Escherichia coli agaR Putative aga operon transcriptional repressor

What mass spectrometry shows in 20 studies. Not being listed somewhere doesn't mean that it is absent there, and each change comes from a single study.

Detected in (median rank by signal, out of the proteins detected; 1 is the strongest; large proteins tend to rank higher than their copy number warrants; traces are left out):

* biofilm	no. 690 of 2400 (1 study)
* cultured cells (Escherichia coli with Escherichia virus T7)	no. 1000 of 2700 (1 study)
* cultured cells	no. 1300 of 2100 (16 studies, middle half 1100 to 1400)

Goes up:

* Escherichia coli K-12 DH5α cells grown in M9LB medium | early stationary phase vs exponential phase | 1.6-fold (n=3)

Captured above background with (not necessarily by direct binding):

* soluble lysate of Escherichia coli on Ni-NTA columns | Resc4 pull-down vs column without bait | quantified only in Resc4 bait (n=2)